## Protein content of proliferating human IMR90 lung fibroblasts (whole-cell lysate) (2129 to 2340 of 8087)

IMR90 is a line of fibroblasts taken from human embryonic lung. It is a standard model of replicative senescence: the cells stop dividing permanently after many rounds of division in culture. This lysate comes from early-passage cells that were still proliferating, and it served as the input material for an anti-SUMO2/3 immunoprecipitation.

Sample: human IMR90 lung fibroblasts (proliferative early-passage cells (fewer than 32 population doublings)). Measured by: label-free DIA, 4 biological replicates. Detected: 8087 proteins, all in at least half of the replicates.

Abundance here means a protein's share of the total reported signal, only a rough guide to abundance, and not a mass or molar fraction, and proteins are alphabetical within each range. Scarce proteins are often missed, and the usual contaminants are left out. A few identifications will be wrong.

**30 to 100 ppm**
{"symbol": "ABR", "description": "Active breakpoint cluster region-related protein"}
{"symbol": "AFG2B", "description": "ATPase family gene 2 protein homolog B"}
{"symbol": "AIDA", "description": "Axin interactor, dorsalization-associated protein"}
{"symbol": "AK6", "description": "Adenylate kinase isoenzyme 6"}
{"symbol": "AKT1", "description": "RAC-alpha serine/threonine-protein kinase"}
{"symbol": "ANTXR1", "description": "Anthrax toxin receptor 1"}
{"symbol": "ARFGAP3", "description": "ADP-ribosylation factor GTPase-activating protein 3"}
{"symbol": "ARHGAP18", "description": "Rho GTPase-activating protein 18"}
{"symbol": "ARMCX3", "description": "Armadillo repeat-containing X-linked protein 3"}
{"symbol": "ATP13A3", "description": "Polyamine-transporting ATPase 13A3"}
{"symbol": "ATP2C1", "description": "Calcium-transporting ATPase"}
{"symbol": "ATP5F1E/ATP5F1EP2", "description": "ATP synthase F(1) complex subunit epsilon, mitochondrial"}
{"symbol": "ATRN", "description": "Attractin"}
{"symbol": "BROX", "description": "BRO1 domain-containing protein BROX"}
{"symbol": "BYSL", "description": "Bystin"}
{"symbol": "C11orf68", "description": "UPF0696 protein C11orf68"}
{"symbol": "CARS2", "description": "Probable cysteine--tRNA ligase, mitochondrial"}
{"symbol": "CASP6", "description": "Caspase-6"}
{"symbol": "CAV2", "description": "Caveolin-2"}
{"symbol": "CCND1", "description": "G1/S-specific cyclin-D1"}
{"symbol": "CD46", "description": "Membrane cofactor protein"}
{"symbol": "CD99", "description": "CD99 antigen"}
{"symbol": "CDIPT", "description": "CDP-diacylglycerol--inositol 3-phosphatidyltransferase"}
{"symbol": "CEP41", "description": "Centrosomal protein of 41 kDa"}
{"symbol": "CHMP1B", "description": "Charged multivesicular body protein 1b"}
{"symbol": "CLMP", "description": "CXADR-like membrane protein"}
{"symbol": "CLNS1A", "description": "Methylosome subunit pICln"}
{"symbol": "CLPX", "description": "ATP-dependent clpX-like chaperone, mitochondrial"}
{"symbol": "COG5", "description": "Conserved oligomeric Golgi complex subunit 5"}
{"symbol": "COL3A1", "description": "Collagen alpha-1(III) chain"}
{"symbol": "COPG2", "description": "Coatomer subunit gamma-2"}
{"symbol": "CSK", "description": "Tyrosine-protein kinase CSK"}
{"symbol": "CSTF2", "description": "Cleavage stimulation factor subunit 2"}
{"symbol": "CSTF2T", "description": "Cleavage stimulation factor subunit 2 tau variant"}
{"symbol": "CUL5", "description": "Cullin-5"}
{"symbol": "CYB5B", "description": "Cytochrome b5 type B"}
{"symbol": "CYB5R1", "description": "NADH-cytochrome b5 reductase 1"}
{"symbol": "CYBRD1", "description": "Plasma membrane ascorbate-dependent reductase CYBRD1"}
{"symbol": "CYLD", "description": "Ubiquitin carboxyl-terminal hydrolase CYLD"}
{"symbol": "DAP3", "description": "Small ribosomal subunit protein mS29"}
{"symbol": "DCTN4", "description": "Dynactin subunit 4"}
{"symbol": "DDR2", "description": "Discoidin domain-containing receptor 2"}
{"symbol": "DDX27", "description": "Probable ATP-dependent RNA helicase DDX27"}
{"symbol": "DHRS4", "description": "Dehydrogenase/reductase SDR family member 4"}
{"symbol": "DHX30", "description": "ATP-dependent RNA helicase DHX30"}
{"symbol": "DIS3L2", "description": "DIS3-like exonuclease 2"}
{"symbol": "DNAJC13", "description": "DnaJ homolog subfamily C member 13"}
{"symbol": "EIF2B3", "description": "Translation initiation factor eIF2B subunit gamma"}
{"symbol": "ELOA", "description": "Elongin-A"}
{"symbol": "ENOPH1", "description": "Enolase-phosphatase E1"}
{"symbol": "EPHB2", "description": "Ephrin type-B receptor 2"}
{"symbol": "EPS8", "description": "Epidermal growth factor receptor kinase substrate 8"}
{"symbol": "ERBIN", "description": "Erbin"}
{"symbol": "ERCC6L", "description": "DNA excision repair protein ERCC-6-like"}
{"symbol": "ERGIC3", "description": "Endoplasmic reticulum-Golgi intermediate compartment protein 3"}
{"symbol": "ERLIN1", "description": "Erlin-1"}
{"symbol": "FAF1", "description": "FAS-associated factor 1"}
{"symbol": "FAM120A", "description": "Constitutive coactivator of PPAR-gamma-like protein 1"}
{"symbol": "FAM98A", "description": "Protein FAM98A"}
{"symbol": "FASTKD2", "description": "FAST kinase domain-containing protein 2, mitochondrial"}
{"symbol": "FDFT1", "description": "Squalene synthase"}
{"symbol": "FKBP14", "description": "Peptidyl-prolyl cis-trans isomerase FKBP14"}
{"symbol": "FKBP7", "description": "Peptidyl-prolyl cis-trans isomerase FKBP7"}
{"symbol": "FKBP8", "description": "Peptidyl-prolyl cis-trans isomerase FKBP8"}
{"symbol": "FSAF1", "description": "40S small subunit processome assembly factor 1"}
{"symbol": "GALE", "description": "UDP-glucose 4-epimerase"}
{"symbol": "GCC1", "description": "GRIP and coiled-coil domain-containing protein 1"}
{"symbol": "GGA1", "description": "ADP-ribosylation factor-binding protein GGA1"}
{"symbol": "GTF2F2", "description": "General transcription factor IIF subunit 2"}
{"symbol": "GYS1", "description": "Glycogen [starch] synthase, muscle"}
{"symbol": "HEBP1", "description": "Heme-binding protein 1"}
{"symbol": "HECTD3", "description": "E3 ubiquitin-protein ligase HECTD3"}
{"symbol": "HIBADH", "description": "3-hydroxyisobutyrate dehydrogenase, mitochondrial"}
{"symbol": "HMGCS1", "description": "Hydroxymethylglutaryl-CoA synthase, cytoplasmic"}
{"symbol": "HSPA13", "description": "Heat shock 70 kDa protein 13"}
{"symbol": "HUWE1", "description": "E3 ubiquitin-protein ligase HUWE1"}
{"symbol": "ILVBL", "description": "2-hydroxyacyl-CoA lyase 2"}
{"symbol": "IRGQ", "description": "Immunity-related GTPase family Q protein"}
{"symbol": "ITCH", "description": "E3 ubiquitin-protein ligase Itchy homolog"}
{"symbol": "ITGA1", "description": "Integrin alpha-1"}
{"symbol": "JAM3", "description": "Junctional adhesion molecule C"}
{"symbol": "KPNA4", "description": "Importin subunit alpha-3"}
{"symbol": "LDLR", "description": "Low-density lipoprotein receptor"}
{"symbol": "LIG3", "description": "DNA ligase 3"}
{"symbol": "LIPA", "description": "Lysosomal acid lipase/cholesteryl ester hydrolase"}
{"symbol": "LONP2", "description": "Lon protease homolog 2, peroxisomal"}
{"symbol": "LPAR1", "description": "Lysophosphatidic acid receptor 1"}
{"symbol": "LSM8", "description": "U6 snRNA-associated Sm-like protein LSm8"}
{"symbol": "LYPLA1", "description": "Acyl-protein thioesterase 1"}
{"symbol": "MAGI1", "description": "Membrane-associated guanylate kinase, WW and PDZ domain-containing protein 1"}
{"symbol": "MARVELD1", "description": "MARVEL domain-containing protein 1"}
{"symbol": "METAP1", "description": "Methionine aminopeptidase 1"}
{"symbol": "MGAT2", "description": "Alpha-1,6-mannosyl-glycoprotein 2-beta-N-acetylglucosaminyltransferase"}
{"symbol": "MPDU1", "description": "Mannose-P-dolichol utilization defect 1 protein"}
{"symbol": "MRGPRF", "description": "Mas-related G-protein coupled receptor member F"}
{"symbol": "MRPL11", "description": "Large ribosomal subunit protein uL11m"}
{"symbol": "MRPL3", "description": "Large ribosomal subunit protein uL3m"}
{"symbol": "MRPL47", "description": "Large ribosomal subunit protein uL29m"}
{"symbol": "MRPL9", "description": "Large ribosomal subunit protein bL9m"}
{"symbol": "MRPS12", "description": "Small ribosomal subunit protein uS12m"}
{"symbol": "MRPS2", "description": "Small ribosomal subunit protein uS2m"}
{"symbol": "MRPS35", "description": "Small ribosomal subunit protein mS35"}
{"symbol": "MTCH1", "description": "Mitochondrial carrier homolog 1"}
{"symbol": "MTHFD1L", "description": "Monofunctional C1-tetrahydrofolate synthase, mitochondrial"}
{"symbol": "MVD", "description": "Diphosphomevalonate decarboxylase"}
{"symbol": "MXRA7", "description": "Matrix-remodeling-associated protein 7"}
{"symbol": "MYO9B", "description": "Unconventional myosin-IXb"}
{"symbol": "NAE1", "description": "NEDD8-activating enzyme E1 regulatory subunit"}
{"symbol": "NARF", "description": "Nuclear prelamin A recognition factor"}
{"symbol": "NAT10", "description": "RNA cytidine acetyltransferase"}
{"symbol": "NCAPD2", "description": "Condensin complex subunit 1"}
{"symbol": "NCS1", "description": "Neuronal calcium sensor 1"}
{"symbol": "NDEL1", "description": "Nuclear distribution protein nudE-like 1"}
{"symbol": "NDUFA4", "description": "Cytochrome c oxidase subunit NDUFA4"}
{"symbol": "NDUFA5", "description": "NADH dehydrogenase [ubiquinone] 1 alpha subcomplex subunit 5"}
{"symbol": "NDUFB11", "description": "NADH dehydrogenase [ubiquinone] 1 beta subcomplex subunit 11, mitochondrial"}
{"symbol": "NDUFB6", "description": "NADH dehydrogenase [ubiquinone] 1 beta subcomplex subunit 6"}
{"symbol": "NDUFV2", "description": "NADH dehydrogenase [ubiquinone] flavoprotein 2, mitochondrial"}
{"symbol": "NECTIN2", "description": "Nectin-2"}
{"symbol": "NECTIN3", "description": "Nectin-3"}
{"symbol": "NEDD8-MDP1", "description": "Magnesium-dependent phosphatase 1"}
{"symbol": "NOTCH2", "description": "Neurogenic locus notch homolog protein 2"}
{"symbol": "NUBP1", "description": "Cytosolic Fe-S cluster assembly factor NUBP1"}
{"symbol": "NUDT11", "description": "Diphosphoinositol polyphosphate phosphohydrolase 3-beta"}
{"symbol": "NUP107", "description": "Nuclear pore complex protein Nup107"}
{"symbol": "NUP205", "description": "Nuclear pore complex protein Nup205"}
{"symbol": "NUP54", "description": "Nucleoporin p54"}
{"symbol": "NUP58", "description": "Nucleoporin p58/p45"}
{"symbol": "NUP62", "description": "Nuclear pore glycoprotein p62"}
{"symbol": "OCIAD1", "description": "OCIA domain-containing protein 1"}
{"symbol": "OSBP", "description": "Oxysterol-binding protein 1"}
{"symbol": "OSTF1", "description": "Osteoclast-stimulating factor 1"}
{"symbol": "PDCD11", "description": "Protein RRP5 homolog"}
{"symbol": "PEG10", "description": "Retrotransposon-derived protein PEG10"}
{"symbol": "PHLDB1", "description": "Pleckstrin homology-like domain family B member 1"}
{"symbol": "PHPT1", "description": "14 kDa phosphohistidine phosphatase"}
{"symbol": "PLCB3", "description": "1-phosphatidylinositol 4,5-bisphosphate phosphodiesterase beta-3"}
{"symbol": "PMVK", "description": "Phosphomevalonate kinase"}
{"symbol": "POLR2E", "description": "DNA-directed RNA polymerases I, II, and III subunit RPABC1"}
{"symbol": "POLR2L", "description": "DNA-directed RNA polymerases I, II, and III subunit RPABC5"}
{"symbol": "PPFIA1", "description": "Liprin-alpha-1"}
{"symbol": "PPIH", "description": "Peptidyl-prolyl cis-trans isomerase H"}
{"symbol": "PPP4R1", "description": "Serine/threonine-protein phosphatase 4 regulatory subunit 1"}
{"symbol": "PRKRA", "description": "Interferon-inducible double-stranded RNA-dependent protein kinase activator A"}
{"symbol": "PRPSAP2", "description": "Phosphoribosyl pyrophosphate synthase-associated protein 2"}
{"symbol": "PSMF1", "description": "Proteasome inhibitor PI31 subunit"}
{"symbol": "PSMG2", "description": "Proteasome assembly chaperone 2"}
{"symbol": "PWWP2A", "description": "PWWP domain-containing protein 2A"}
{"symbol": "QSOX1", "description": "Sulfhydryl oxidase 1"}
{"symbol": "QSOX2", "description": "Sulfhydryl oxidase 2"}
{"symbol": "RAB34", "description": "Ras-related protein Rab-34"}
{"symbol": "RAB4A", "description": "Ras-related protein Rab-4A"}
{"symbol": "RAB9A", "description": "Ras-related protein Rab-9A"}
{"symbol": "RABEP1", "description": "Rab GTPase-binding effector protein 1"}
{"symbol": "RABGGTA", "description": "Geranylgeranyl transferase type-2 subunit alpha"}
{"symbol": "RAE1", "description": "mRNA export factor RAE1"}
{"symbol": "RAP2B", "description": "Ras-related protein Rap-2b"}
{"symbol": "RBM10", "description": "RNA-binding protein 10"}
{"symbol": "RBM22", "description": "Pre-mRNA-splicing factor RBM22"}
{"symbol": "RCN2", "description": "Reticulocalbin-2"}
{"symbol": "RDH11", "description": "Retinol dehydrogenase 11"}
{"symbol": "RELCH", "description": "RAB11-binding protein RELCH"}
{"symbol": "RNF114", "description": "E3 ubiquitin-protein ligase RNF114"}
{"symbol": "RPS19BP1", "description": "Active regulator of SIRT1"}
{"symbol": "RPS29", "description": "Small ribosomal subunit protein uS14"}
{"symbol": "RPS6KA3", "description": "Ribosomal protein S6 kinase alpha-3"}
{"symbol": "RRP1B", "description": "Ribosomal RNA processing protein 1 homolog B"}
{"symbol": "S100A16", "description": "Protein S100-A16"}
{"symbol": "SACS", "description": "Sacsin"}
{"symbol": "SEC14L2", "description": "SEC14-like protein 2"}
{"symbol": "SEC23IP", "description": "SEC23-interacting protein"}
{"symbol": "SERPINB2", "description": "Plasminogen activator inhibitor 2"}
{"symbol": "SERPINB8", "description": "Serpin B8"}
{"symbol": "SF3A2", "description": "Splicing factor 3A subunit 2"}
{"symbol": "SH3GLB2", "description": "Endophilin-B2"}
{"symbol": "SIGMAR1", "description": "Sigma non-opioid intracellular receptor 1"}
{"symbol": "SKIC8", "description": "Superkiller complex protein 8"}
{"symbol": "SLC16A1", "description": "Monocarboxylate transporter 1"}
{"symbol": "SLC7A1", "description": "High affinity cationic amino acid transporter 1"}
{"symbol": "SMAD2", "description": "Mothers against decapentaplegic homolog 2"}
{"symbol": "SNRPC", "description": "U1 small nuclear ribonucleoprotein C"}
{"symbol": "STAM", "description": "Signal transducing adapter molecule 1"}
{"symbol": "STAM2", "description": "Signal transducing adapter molecule 2"}
{"symbol": "STRN3", "description": "Striatin-3"}
{"symbol": "TBC1D15", "description": "TBC1 domain family member 15"}
{"symbol": "TBC1D5", "description": "TBC1 domain family member 5"}
{"symbol": "TCERG1", "description": "Transcription elongation regulator 1"}
{"symbol": "TCOF1", "description": "Treacle protein"}
{"symbol": "TGFBR2", "description": "TGF-beta receptor type-2"}
{"symbol": "TGOLN2", "description": "Trans-Golgi network integral membrane protein 2"}
{"symbol": "TIGAR", "description": "Fructose-2,6-bisphosphatase TIGAR"}
{"symbol": "TNPO3", "description": "Transportin-3"}
{"symbol": "TOP2A", "description": "DNA topoisomerase 2-alpha"}
{"symbol": "TRAPPC5", "description": "Trafficking protein particle complex subunit 5"}
{"symbol": "TRIM56", "description": "E3 ubiquitin-protein ligase TRIM56"}
{"symbol": "TRIP6", "description": "Thyroid receptor-interacting protein 6"}
{"symbol": "TRMT112", "description": "Multifunctional methyltransferase subunit TRM112-like protein"}
{"symbol": "U2SURP", "description": "U2 snRNP-associated SURP motif-containing protein"}
{"symbol": "UBA5", "description": "Ubiquitin-like modifier-activating enzyme 5"}
{"symbol": "UFL1", "description": "E3 UFM1-protein ligase 1"}
{"symbol": "UQCRB", "description": "Cytochrome b-c1 complex subunit 7"}
{"symbol": "USP7", "description": "Ubiquitin carboxyl-terminal hydrolase 7"}
{"symbol": "VAMP7", "description": "Vesicle-associated membrane protein 7"}
{"symbol": "VPS13B", "description": "Intermembrane lipid transfer protein VPS13B"}
{"symbol": "VPS45", "description": "Vacuolar protein sorting-associated protein 45"}
{"symbol": "VRK2", "description": "Serine/threonine-protein kinase VRK2"}
{"symbol": "WDR43", "description": "WD repeat-containing protein 43"}
{"symbol": "WFS1", "description": "Wolframin"}
{"symbol": "YIPF4", "description": "Protein YIPF4"}
{"symbol": "ZC3HAV1", "description": "Zinc finger CCCH-type containing, antiviral 1"}
{"symbol": "ZMYM3", "description": "Zinc finger MYM-type protein 3"}
{"symbol": "ZNF827", "description": "Zinc finger protein 827"}